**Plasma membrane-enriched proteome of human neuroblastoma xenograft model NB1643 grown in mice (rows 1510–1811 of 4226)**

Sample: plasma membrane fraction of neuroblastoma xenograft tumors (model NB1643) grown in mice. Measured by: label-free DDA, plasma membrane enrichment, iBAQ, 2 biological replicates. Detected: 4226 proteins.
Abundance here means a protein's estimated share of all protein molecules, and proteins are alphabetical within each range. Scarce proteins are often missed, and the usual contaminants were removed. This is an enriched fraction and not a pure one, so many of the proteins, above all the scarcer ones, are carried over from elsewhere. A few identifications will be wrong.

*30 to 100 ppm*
gene_name,protein_id,protein,known_location
AARSD1,Q9BTE6,Alanyl-tRNA editing protein Aarsd1,cytoplasm
AASDHPPT,Q9NRN7,L-aminoadipate-semialdehyde dehydrogenase-phosphopantetheinyl transferase,cytoplasm and cytosol
ABCC4,O15439,ATP-binding cassette sub-family C member 4,basolateral cell membrane and apical cell membrane
ABCD3,P28288,ATP-binding cassette sub-family D member 3,peroxisome
ABHD12,Q8N2K0,Lysophosphatidylserine lipase ABHD12,endoplasmic reticulum
ACAT1,P24752,"Acetyl-CoA acetyltransferase, mitochondrial",mitochondrion
ACE,P12821,Angiotensin-converting enzyme,cell membrane and cytoplasm
ACTR10,Q9NZ32,Actin-related protein 10,cytoplasm and cytoskeleton
ACTR1B,P42025,Beta-centractin,cytoplasm and cytoskeleton
ADAR,P55265,Double-stranded RNA-specific adenosine deaminase,cytoplasm and nucleus
ADCY3,O60266,Adenylate cyclase type 3,cell membrane and cytoplasm
ADRM1,Q16186,Proteasomal ubiquitin receptor ADRM1,cytoplasm and nucleus
ADSL,P30566,Adenylosuccinate lyase,
AGPAT4,Q9NRZ5,1-acyl-sn-glycerol-3-phosphate acyltransferase delta,endoplasmic reticulum
ALG1,Q9BT22,Chitobiosyldiphosphodolichol beta-mannosyltransferase,endoplasmic reticulum
ALG10B/ALG10,Q5I7T1,"Dol-P-Glc:Glc(2)Man(9)GlcNAc(2)-PP-Dol alpha-1,2-glucosyltransferase",endoplasmic reticulum
ALG2,Q9H553,"Alpha-1,3/1,6-mannosyltransferase ALG2",endoplasmic reticulum
AMPD2,Q01433,AMP deaminase 2,
AP1M1,Q9BXS5,AP-1 complex subunit mu-1,Golgi and cytoplasmic vesicle
AP2A1,O95782,AP-2 complex subunit alpha-1,cell membrane and membrane
ARFRP1,Q13795,ADP-ribosylation factor-related protein 1,Golgi
ARHGEF2,Q92974,Rho guanine nucleotide exchange factor 2,cytoplasm and cytoskeleton
ARL1,P40616,ADP-ribosylation factor-like protein 1,Golgi and membrane
ARL14EP,Q8N8R7,ARL14 effector protein,cytoplasm
ATG3,Q9NT62,Ubiquitin-like-conjugating enzyme ATG3,cytoplasm
ATP2C1,P98194,Calcium-transporting ATPase type 2C member 1,Golgi
ATP6V1C1,P21283,V-type proton ATPase subunit C 1,cytoplasmic vesicle and secretory vesicle
BAG6,P46379,Large proline-rich protein BAG6,cytoplasm and cytosol
BCHE,P06276,Cholinesterase,secreted
BET1,O15155,BET1 homolog,endoplasmic reticulum and Golgi
BLVRA,P53004,Biliverdin reductase A,cytoplasm and cytosol
BTN2A1,Q7KYR7,Butyrophilin subfamily 2 member A1,membrane
BZW1,Q7L1Q6,eIF5-mimic protein 2,
CADM3,Q8N126,Cell adhesion molecule 3,cell membrane and cell junction
CAMLG,P49069,Guided entry of tail-anchored proteins factor CAMLG,endoplasmic reticulum
CAPN2,P17655,Calpain-2 catalytic subunit,cytoplasm and cell membrane
CAPN5,O15484,Calpain-5,
CAT,P04040,Catalase,peroxisome
CBX3,Q13185,Chromobox protein homolog 3,nucleus
CCAR2,Q8N163,Cell cycle and apoptosis regulator protein 2,nucleus and cytoplasm
CEP170,Q5SW79,Centrosomal protein of 170 kDa,cytoplasm and cytoskeleton
CERS6,Q6ZMG9,Ceramide synthase 6,endoplasmic reticulum
CFL2,Q9Y281,Cofilin-2,nucleus and cytoplasm
CHAT,P28329,Choline O-acetyltransferase,
CHD4,Q14839,Chromodomain-helicase-DNA-binding protein 4,nucleus and cytoplasm
CIAPIN1,Q6FI81,Anamorsin,cytoplasm and nucleus
CKS1B,P61024,Cyclin-dependent kinases regulatory subunit 1,
CLASP1,Q7Z460,CLIP-associating protein 1,cytoplasm and cytoskeleton
CLCN3,P51790,H(+)/Cl(-) exchange transporter 3,early endosome membrane and late endosome membrane
CLINT1,Q14677,Clathrin interactor 1,cytoplasm and perinuclear region
CLN6,Q9NWW5,Ceroid-lipofuscinosis neuronal protein 6,endoplasmic reticulum
CLPTM1,O96005,Putative lipid scramblase CLPTM1,membrane
CNPY3,Q9BT09,Protein canopy homolog 3,endoplasmic reticulum
COPS2,P61201,COP9 signalosome complex subunit 2,cytoplasm and nucleus
COPS4,Q9BT78,COP9 signalosome complex subunit 4,cytoplasm and nucleus
COPS5,Q92905,COP9 signalosome complex subunit 5,cytoplasm and cytosol
CORO1A,P31146,Coronin-1A,cytoplasm and cytoskeleton
CRELD1,Q96HD1,Protein disulfide isomerase CRELD1,membrane
CRTAP,O75718,Cartilage-associated protein,secreted and extracellular space
CSNK1G2,P78368,Casein kinase I isoform gamma-2,cytoplasm and cell cortex
CSNK2A2,P19784,Casein kinase II subunit alpha',nucleus and cytoplasm
CST3,P01034,Cystatin-C,secreted
CTBP2,P56545,C-terminal-binding protein 2,nucleus and synapse
CTNNBL1,Q8WYA6,Beta-catenin-like protein 1,nucleus and cytoplasm
CTTN,Q14247,Src substrate cortactin,cytoplasm and cytoskeleton
CUL3,Q13618,Cullin-3,nucleus and Golgi
CYBB,P04839,NADPH oxidase 2,cell membrane
CZIB,Q9NWV4,CXXC motif containing zinc binding protein,
DARS1,P14868,"Aspartate--tRNA ligase, cytoplasmic",cytoplasm and cytosol
DCTN4,Q9UJW0,Dynactin subunit 4,cytoplasm and cytoskeleton
DDX1,Q92499,ATP-dependent RNA helicase DDX1,nucleus and cytoplasm
DDX21,Q9NR30,Nucleolar RNA helicase 2,nucleus and nucleolus
DECR1,Q16698,"2,4-dienoyl-CoA reductase [(3E)-enoyl-CoA-producing], mitochondrial",mitochondrion
DENR,O43583,Density-regulated protein,cytoplasm
DHX15,O43143,ATP-dependent RNA helicase DHX15,nucleus and nucleolus
DLD,P09622,"Dihydrolipoyl dehydrogenase, mitochondrial",mitochondrion and nucleus
DNAJC19,Q96DA6,Mitochondrial import inner membrane translocase subunit TIM14,mitochondrion
DNMT1,P26358,DNA (cytosine-5)-methyltransferase 1,nucleus
DOCK7,Q96N67,Dedicator of cytokinesis protein 7,cell projection and axon
DPP3,Q9NY33,Dipeptidyl peptidase 3,cytoplasm and cytosol
DR1,Q01658,Protein Dr1,nucleus
EBAG9,O00559,Receptor-binding cancer antigen expressed on SiSo cells,Golgi
ECHS1,P30084,"Enoyl-CoA hydratase, mitochondrial",mitochondrion
EIF2B3,Q9NR50,Translation initiation factor eIF2B subunit gamma,cytoplasm and cytosol
EIF3G,O75821,Eukaryotic translation initiation factor 3 subunit G,cytoplasm and nucleus
EIF4A2,Q14240,Eukaryotic initiation factor 4A-II,
EIF4E,P06730,Eukaryotic translation initiation factor 4E,cytoplasm and p-body
EIF4EBP1,Q13541,Eukaryotic translation initiation factor 4E-binding protein 1,cytoplasm and nucleus
ENSA,O43768,Alpha-endosulfine,cytoplasm
EPM2AIP1,Q7L775,EPM2A-interacting protein 1,endoplasmic reticulum
ERG28,Q9UKR5,Ergosterol biosynthetic protein 28 homolog,endoplasmic reticulum
ERLEC1,Q96DZ1,Endoplasmic reticulum lectin 1,endoplasmic reticulum
ETFA,P13804,"Electron transfer flavoprotein subunit alpha, mitochondrial",mitochondrion
EWSR1,Q01844,RNA-binding protein EWS,nucleus and cytoplasm
FADS1,O60427,Acyl-CoA (8-3)-desaturase,endoplasmic reticulum and mitochondrion
FAF1,Q9UNN5,FAS-associated factor 1,nucleus
FBLN1,P23142,Fibulin-1,secreted and extracellular space
FBXL20,Q96IG2,F-box/LRR-repeat protein 20,cytoplasm
FLVCR1,Q9Y5Y0,Choline/ethanolamine transporter FLVCR1,cell membrane and mitochondrion
FUBP1,Q96AE4,Far upstream element-binding protein 1,nucleus
FUNDC2,Q9BWH2,FUN14 domain-containing protein 2,mitochondrion and nucleus
GART,P22102,Trifunctional purine biosynthetic protein adenosine-3,
GATD3,P0DPI2,"Glutamine amidotransferase-like class 1 domain-containing protein 3, mitochondrial",mitochondrion
GCN1,Q92616,Stalled ribosome sensor GCN1,cytoplasm
GET4,Q7L5D6,Golgi to ER traffic protein 4 homolog,cytoplasm and cytosol
GFRA1,P56159,GDNF family receptor alpha-1,cell membrane and Golgi
GGT7,Q9UJ14,Glutathione hydrolase 7,membrane
GOLGA7,Q7Z5G4,Golgin subfamily A member 7,Golgi
GOLIM4,O00461,Golgi integral membrane protein 4,Golgi and endosome membrane
GOLM2,Q6P4E1,Protein GOLM2,membrane
GPR89B/GPR89A,P0CG08,Golgi pH regulator B,Golgi
GPS1,Q13098,COP9 signalosome complex subunit 1,cytoplasm and nucleus
GPSM1,Q86YR5,G-protein-signaling modulator 1,cytoplasm and cytosol
GSDME,O60443,Gasdermin-E,cell membrane and cytoplasm
GSPT1,P15170,Eukaryotic peptide chain release factor GTP-binding subunit ERF3A,
GTPBP1,O00178,GTP-binding protein 1,cytoplasm
HARS1,P12081,"Histidine--tRNA ligase, cytoplasmic",cytoplasm
HCCS,P53701,Holocytochrome c-type synthase,mitochondrion and membrane
HGS,O14964,Hepatocyte growth factor-regulated tyrosine kinase substrate,cytoplasm and early endosome membrane
HMGN1,P05114,Non-histone chromosomal protein HMG-14,nucleus and cytoplasm
HNRNPDL,O14979,Heterogeneous nuclear ribonucleoprotein D-like,nucleus and cytoplasm
HPCAL1,P37235,Hippocalcin-like protein 1,membrane
HS2ST1,Q7LGA3,Heparan sulfate 2-O-sulfotransferase 1,Golgi
IARS1,P41252,"Isoleucine--tRNA ligase, cytoplasmic",cytoplasm and cytosol
IGF2R,P11717,Cation-independent mannose-6-phosphate receptor,Golgi and endosome membrane
IMPA1,P29218,Inositol monophosphatase 1,cytoplasm
KDM1A,O60341,Lysine-specific histone demethylase 1A,nucleus and chromosome
KDSR,Q06136,3-ketodihydrosphingosine reductase,endoplasmic reticulum
KPNA3,O00505,Importin subunit alpha-4,cytoplasm and nucleus
LASP1,Q14847,LIM and SH3 domain protein 1,cytoplasm and cell cortex
LCLAT1,Q6UWP7,Lysocardiolipin acyltransferase 1,endoplasmic reticulum
LEPROTL1,O95214,Leptin receptor overlapping transcript-like 1,membrane
LHFPL4,Q7Z7J7,LHFPL tetraspan subfamily member 4 protein,cell projection and dendrite
LIX1L,Q8IVB5,LIX1-like protein,
LMNB2,Q03252,Lamin-B2,nucleus
LPGAT1,Q92604,Acyl-CoA:lysophosphatidylglycerol acyltransferase 1,endoplasmic reticulum
LRP1,Q07954,Prolow-density lipoprotein receptor-related protein 1,cell membrane and membrane
LSM1,O15116,U6 snRNA-associated Sm-like protein LSm1,cytoplasm and p-body
LSS,P48449,Lanosterol synthase,endoplasmic reticulum
LUC7L2,Q9Y383,Putative RNA-binding protein Luc7-like 2,nucleus and nucleoplasm
MAN1A2,O60476,"Mannosyl-oligosaccharide 1,2-alpha-mannosidase IB",Golgi
MAP1S,Q66K74,Microtubule-associated protein 1S,nucleus and cytoplasm
MAP2,P11137,Microtubule-associated protein 2,cytoplasm and cytoskeleton
MAP2K1,Q02750,Dual specificity mitogen-activated protein kinase kinase 1,cytoplasm and cytoskeleton
MARCHF11,A6NNE9,E3 ubiquitin-protein ligase MARCHF11,cytoplasmic vesicle membrane
MBOAT7,Q96N66,Membrane-bound acylglycerophosphatidylinositol O-acyltransferase MBOAT7,endoplasmic reticulum
MCM2,P49736,DNA replication licensing factor MCM2,nucleus and chromosome
MCM4,P33991,DNA replication licensing factor MCM4,nucleus and chromosome
MCTS1,Q9ULC4,Malignant T-cell-amplified sequence 1,cytoplasm
MDK,P21741,Midkine,secreted
MFAP4,P55083,Microfibril-associated glycoprotein 4,secreted and extracellular space
MIA3,Q5JRA6,Transport and Golgi organization protein 1 homolog,endoplasmic reticulum
MPZ,P25189,Myelin protein P0,cell membrane and myelin membrane
MRPL23,Q16540,Large ribosomal subunit protein uL23m,mitochondrion
MRPL41,Q8IXM3,Large ribosomal subunit protein mL41,mitochondrion
MTCH1,Q9NZJ7,Mitochondrial carrier homolog 1,mitochondrion
MTURN,Q8N3F0,Maturin,cytoplasm
MTX1,Q13505,Metaxin-1,membrane and mitochondrion
NAE1,Q13564,NEDD8-activating enzyme E1 regulatory subunit,cell membrane
NANS,Q9NR45,N-acetylneuraminate-9-phosphate synthase,
NAT14,Q8WUY8,Probable N-acetyltransferase 14,membrane
NCBP1,Q09161,Nuclear cap-binding protein subunit 1,nucleus and cytoplasm
NDFIP1,Q9BT67,NEDD4 family-interacting protein 1,endosome membrane and Golgi
NDUFAF3,Q9BU61,NADH dehydrogenase [ubiquinone] 1 alpha subcomplex assembly factor 3,nucleus and mitochondrion
NECTIN1,Q15223,Nectin-1,cell membrane and cell junction
NIPA1,Q7RTP0,Magnesium transporter NIPA1,cell membrane and early endosome
NOP58,Q9Y2X3,Nucleolar protein 58,nucleus and nucleolus
NRBP1,Q9UHY1,Nuclear receptor-binding protein,cytoplasm and cell cortex
NSG2,Q9Y328,Neuronal vesicle trafficking-associated protein 2,membrane and Golgi
NUDT11,Q96G61,Diphosphoinositol polyphosphate phosphohydrolase 3-beta,cytoplasm
NUDT3,O95989,Diphosphoinositol polyphosphate phosphohydrolase 1,cytoplasm and nucleus
NUP155,O75694,Nuclear pore complex protein Nup155,nucleus and nuclear pore complex
NUP210,Q8TEM1,Nuclear pore membrane glycoprotein 210,nucleus and nuclear pore complex
OGFOD3,Q6PK18,2-oxoglutarate and iron-dependent oxygenase domain-containing protein 3,membrane
P4HA1,P13674,Prolyl 4-hydroxylase subunit alpha-1,endoplasmic reticulum
PALS2,Q9NZW5,Protein PALS2,membrane
PCBP3,P57721,Poly(rC)-binding protein 3,cytoplasm
PDCD6,O75340,Programmed cell death protein 6,endoplasmic reticulum and cytoplasmic vesicle
PDE10A,Q9Y233,"cAMP and cAMP-inhibited cGMP 3',5'-cyclic phosphodiesterase 10A",cytoplasm and cytosol
PDE2A,O00408,"cGMP-dependent 3',5'-cyclic phosphodiesterase",cell membrane and mitochondrion
PDZD11,Q5EBL8,PDZ domain-containing protein 11,secreted and cytoplasm
PELP1,Q8IZL8,"Proline-, glutamic acid- and leucine-rich protein 1",nucleus and nucleolus
PFDN6,O15212,Prefoldin subunit 6,
PHPT1,Q9NRX4,14 kDa phosphohistidine phosphatase,cytoplasm
PHYHIPL,Q96FC7,Phytanoyl-CoA hydroxylase-interacting protein-like,
PIGS,Q96S52,GPI-anchor transamidase component PIGS,endoplasmic reticulum
PIGX,Q8TBF5,"GPI alpha-1,4-mannosyltransferase I, stabilizing subunit",endoplasmic reticulum
PIP4K2B,P78356,Phosphatidylinositol 5-phosphate 4-kinase type-2 beta,endoplasmic reticulum and cell membrane
PLIN3,O60664,Perilipin-3,lipid droplet and endosome membrane
PLPPR4,Q7Z2D5,Phospholipid phosphatase-related protein type 4,postsynaptic density membrane
PLXNA1,Q9UIW2,Plexin-A1,cell membrane
PLXNA3,P51805,Plexin-A3,cell membrane
POFUT1,Q9H488,GDP-fucose protein O-fucosyltransferase 1,endoplasmic reticulum
POGLUT2,Q6UW63,Protein O-glucosyltransferase 2,endoplasmic reticulum
PPME1,Q9Y570,Protein phosphatase methylesterase 1,
PPP2R2A,P63151,Serine/threonine-protein phosphatase 2A 55 kDa regulatory subunit B alpha isoform,
PPP2R5D,Q14738,Serine/threonine-protein phosphatase 2A 56 kDa regulatory subunit delta isoform,cytoplasm and nucleus
PPP3R1,P63098,Calcineurin subunit B type 1,cytoplasm and cytosol
PPP6C,O00743,Serine/threonine-protein phosphatase 6 catalytic subunit,mitochondrion and cytoplasm
PPT1,P50897,Palmitoyl-protein thioesterase 1,lysosome and secreted
PRKAR2A,P13861,cAMP-dependent protein kinase type II-alpha regulatory subunit,cytoplasm and cell membrane
PRP4K,Q13523,Serine/threonine-protein kinase PRP4 homolog,nucleus and chromosome
PRPF8,Q6P2Q9,Pre-mRNA-processing-splicing factor 8,nucleus
PRPSAP1,Q14558,Phosphoribosyl pyrophosphate synthase-associated protein 1,
PRTFDC1,Q9NRG1,Phosphoribosyltransferase domain-containing protein 1,
PSAT1,Q9Y617,Phosphoserine aminotransferase,
PSIP1,O75475,PC4 and SFRS1-interacting protein,nucleus
PSMD14,O00487,26S proteasome non-ATPase regulatory subunit 14,
PTDSS1,P48651,Phosphatidylserine synthase 1,endoplasmic reticulum
PTPN11,Q06124,Tyrosine-protein phosphatase non-receptor type 11,cytoplasm and nucleus
PTPRC,P08575,Receptor-type tyrosine-protein phosphatase C,cell membrane and membrane raft
PUF60,Q9UHX1,Poly(U)-binding-splicing factor PUF60,nucleus
QARS1,P47897,Glutamine--tRNA ligase,cytoplasm and cytosol
RAB23,Q9ULC3,Ras-related protein Rab-23,cell membrane and cytoplasm
RAB3B,P20337,Ras-related protein Rab-3B,cell membrane and Golgi
RAB3GAP2,Q9H2M9,Rab3 GTPase-activating protein non-catalytic subunit,cytoplasm and endoplasmic reticulum
RABAC1,Q9UI14,Prenylated Rab acceptor protein 1,cell membrane and cytoplasm
RANBP6,O60518,Ran-binding protein 6,cytoplasm and nucleus
RARS1,P54136,"Arginine--tRNA ligase, cytoplasmic",cytoplasm and cytosol
RDX,P35241,Radixin,cell membrane and cytoplasm
RETREG2,Q8NC44,Reticulophagy regulator 2,endoplasmic reticulum
RHOT1,Q8IXI2,Mitochondrial Rho GTPase 1,mitochondrion
RIC8A,Q9NPQ8,Chaperone Ric-8A,cytoplasm and cell cortex
RNF126,Q9BV68,E3 ubiquitin-protein ligase RNF126,cytoplasm and nucleus
RSPRY1,Q96DX4,RING finger and SPRY domain-containing protein 1,secreted
RTRAF,Q9Y224,"RNA transcription, translation and transport factor protein",nucleus and cytoplasm
SDHC,Q99643,"Succinate dehydrogenase cytochrome b560 subunit, mitochondrial",mitochondrion
SEL1L,Q9UBV2,Protein sel-1 homolog 1,endoplasmic reticulum
SEMA4C,Q9C0C4,Semaphorin-4C,postsynaptic density membrane and cytoplasmic vesicle
SEPTIN3,Q9UH03,Neuronal-specific septin-3,cytoplasm and cytoskeleton
SF1,Q15637,Splicing factor 1,nucleus
SF3B1,O75533,Splicing factor 3B subunit 1,nucleus
SF3B3,Q15393,Splicing factor 3B subunit 3,nucleus
SKIC8,Q9GZS3,Superkiller complex protein 8,nucleus and cytoplasm
SLC27A4,Q6P1M0,Long-chain fatty acid transport protein 4,endoplasmic reticulum
SLC30A7,Q8NEW0,Zinc transporter 7,Golgi and cytoplasmic vesicle
SLC35A4,L0R6Q1,SLC35A4 upstream open reading frame protein,mitochondrion
SLC37A3,Q8NCC5,Sugar phosphate exchanger 3,endoplasmic reticulum and lysosome
SLC7A14,Q8TBB6,Solute carrier family 7 member 14,lysosome
SLIRP,Q9GZT3,"SRA stem-loop-interacting RNA-binding protein, mitochondrial",mitochondrion and nucleus
SMC3,Q9UQE7,Structural maintenance of chromosomes protein 3,nucleus and chromosome
SNAP91,O60641,Clathrin coat assembly protein AP180,cell membrane and membrane
SNRPC,P09234,U1 small nuclear ribonucleoprotein C,nucleus
SNRPD1,P62314,Small nuclear ribonucleoprotein Sm D1,cytoplasm and cytosol
SNRPF,P62306,Small nuclear ribonucleoprotein F,cytoplasm and cytosol
SNX6,Q9UNH7,Sorting nexin-6,early endosome and early endosome membrane
SPRYD7,Q5W111,SPRY domain-containing protein 7,
SPTB,P11277,"Spectrin beta chain, erythrocytic",cytoplasm and cytoskeleton
SRP19,P09132,Signal recognition particle 19 kDa protein,cytoplasm and nucleus
SRP68,Q9UHB9,Signal recognition particle subunit SRP68,cytoplasm and nucleus
SRP72,O76094,Signal recognition particle subunit SRP72,cytoplasm and endoplasmic reticulum
SRSF11,Q05519,Serine/arginine-rich splicing factor 11,nucleus
STMN3,Q9NZ72,Stathmin-3,Golgi and cell projection
STX5,Q13190,Syntaxin-5,endoplasmic reticulum and Golgi
SUB1,P53999,Activated RNA polymerase II transcriptional coactivator p15,nucleus
SUCLA2,Q9P2R7,"Succinate--CoA ligase [ADP-forming] subunit beta, mitochondrial",mitochondrion
SUN2,Q9UH99,SUN domain-containing protein 2,nucleus and endosome membrane
SURF1,Q15526,Surfeit locus protein 1,mitochondrion
SYNE1,Q8NF91,Nesprin-1,nucleus and cytoplasm
SYT1,P21579,Synaptotagmin-1,cytoplasmic vesicle and secretory vesicle membrane
TARDBP,Q13148,TAR DNA-binding protein 43,nucleus and cytoplasm
TBCE,Q15813,Tubulin-specific chaperone E,cytoplasm and cytoskeleton
TDRKH,Q9Y2W6,Tudor and KH domain-containing protein,cytoplasm and mitochondrion
TGOLN2,O43493,Trans-Golgi network integral membrane protein 2,cell membrane and Golgi
TIMM10,P62072,Mitochondrial import inner membrane translocase subunit Tim10,mitochondrion
TIMM44,O43615,Mitochondrial import inner membrane translocase subunit TIM44,mitochondrion
TIMMDC1,Q9NPL8,"Complex I assembly factor TIMMDC1, mitochondrial",mitochondrion
TLN1,Q9Y490,Talin-1,cell projection and ruffle membrane
TMCO1,Q9UM00,Calcium load-activated calcium channel,endoplasmic reticulum and Golgi
TMED1,Q13445,Transmembrane emp24 domain-containing protein 1,cell membrane and endoplasmic reticulum
TMEM106B,Q9NUM4,Transmembrane protein 106B,late endosome membrane and lysosome
TMEM127,O75204,Transmembrane protein 127,cell membrane and cytoplasm
TMEM132A,Q24JP5,Transmembrane protein 132A,Golgi and endoplasmic reticulum
TMEM184C,Q9NVA4,Transmembrane protein 184C,membrane
TMEM222,Q9H0R3,Transmembrane protein 222,membrane and cell projection
TMEM50A,O95807,Transmembrane protein 50A,membrane
TMEM68,Q96MH6,DGAT1/2-independent enzyme synthesizing storage lipids,endoplasmic reticulum
TMEM87A,Q8NBN3,Transmembrane protein 87A,cell membrane and Golgi
TMEM94,Q12767,Transmembrane protein 94,endoplasmic reticulum
TMOD2,Q9NZR1,Tropomodulin-2,cytoplasm and cytoskeleton
TMUB1,Q9BVT8,Transmembrane and ubiquitin-like domain-containing protein 1,membrane and postsynaptic cell membrane
TNPO2,O14787,Transportin-2,cytoplasm and nucleus
TNPO3,Q9Y5L0,Transportin-3,nucleus and cytoplasm
TPD52,P55327,Tumor protein D52,
TRAM1L1,Q8N609,Translocating chain-associated membrane protein 1-like 1,endoplasmic reticulum
TSPAN3,O60637,Tetraspanin-3,membrane
TSPAN6,O43657,Tetraspanin-6,membrane
TSPAN7,P41732,Tetraspanin-7,membrane
TUBB6,Q9BUF5,Tubulin beta-6 chain,cytoplasm and cytoskeleton
TXNDC15,Q96J42,Thioredoxin domain-containing protein 15,cell projection and cilium membrane
UBE2D3,P61077,Ubiquitin-conjugating enzyme E2 D3,cell membrane and endosome membrane
UBE2L6,O14933,Ubiquitin/ISG15-conjugating enzyme E2 L6,
UBL4A,P11441,Ubiquitin-like protein 4A,cytoplasm and cytosol
UBQLN2,Q9UHD9,Ubiquilin-2,cytoplasm and nucleus
UBTD2,Q8WUN7,Ubiquitin domain-containing protein 2,cytoplasm
UCHL3,P15374,Ubiquitin carboxyl-terminal hydrolase isozyme L3,cytoplasm
USP14,P54578,Ubiquitin carboxyl-terminal hydrolase 14,cytoplasm and cell membrane
USP29,Q9HBJ7,Ubiquitin carboxyl-terminal hydrolase 29,cytoplasm and perinuclear region
VPS25,Q9BRG1,Vacuolar protein-sorting-associated protein 25,cytoplasm and endosome membrane
WDR82,Q6UXN9,WD repeat-containing protein 82,nucleus and chromosome
YIPF3,Q9GZM5,Protein YIPF3,cell membrane and cytoplasm
ZW10,O43264,Centromere/kinetochore protein zw10 homolog,cytoplasm and endoplasmic reticulum